# SERPINB6 – Serpin B6 in Bos taurus

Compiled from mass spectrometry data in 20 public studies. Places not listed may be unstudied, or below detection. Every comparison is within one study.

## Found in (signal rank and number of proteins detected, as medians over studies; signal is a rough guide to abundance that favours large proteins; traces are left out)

- kidney | #200 of 5200 (1 study)
- anterior pituitary | #300 of 3800 (1 study)
- arcuate nucleus | #500 of 4300 (1 study)
- vitreous humor | #310 of 1200 (1 study)
- MDBK cells (Bos taurus with Caprine alphaherpesvirus 1) | #550 of 3100 (1 study)
- MDBK cells | #560 of 3100 (1 study)
- oocytes | #290 of 840 (1 study)
- submandibular gland | #630 of 3100 (1 study)
- rumen epithelium | #620 of 3000 (1 study)
- testis | #820 of 4400 (1 study)
- skeletal muscle | #460 of 940 (1 study)
- longissimus thoracis muscle | #400 of 600 (1 study)
- granulosa cells | #1100 of 4100 (1 study)
- embryo | #700 of 1700 (1 study)
- sperm | #850 of 2100 (2 studies, 570 to 1100)
- peripheral blood lymphocytes | #820 of 1900 (1 study)
- cerebral cortex | #760 of 1200 (1 study)
- milk somatic cells | #900 of 1500 (1 study)
- myoblasts | #3300 of 4800 (1 study)

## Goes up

- primary bovine myoblast lines derived from skeletal muscle and expanded in culture; conventional differentiation medium vs undifferentiated myoblasts in myoblast medium: 1.8-fold (n=2)

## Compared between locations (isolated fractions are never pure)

- Bos taurus decellularized extracellular matrix; endometrium vs oviduct: 1.8-fold lower (n=10)